DUF2218 domain-containing protein (PA14_11010) in Pseudomonas aeruginosa [A0A0H2ZFY7]

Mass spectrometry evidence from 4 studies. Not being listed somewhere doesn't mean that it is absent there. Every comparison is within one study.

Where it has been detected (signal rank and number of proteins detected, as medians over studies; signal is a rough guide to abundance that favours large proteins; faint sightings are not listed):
• cultured cells  no. 1600 of 2400 (3 studies, 900 to 1800)

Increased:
• Pseudomonas aeruginosa UCBPP-PA14 cells in MOPS minimal medium | nutrient-replete growth vs 48 h nitrogen starvation | 1.9-fold (n=4)
• Pseudomonas aeruginosa PA14 liquid cultures | 6 h vs 1 h of growth | 1.9-fold (n=4)
• Pseudomonas aeruginosa PA14 liquid cultures | 10 h vs 1 h of growth | 3.3-fold (n=4)

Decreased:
• Pseudomonas aeruginosa PA14 liquid cultures | 3 h vs 1 h of growth | 1.5-fold (n=4)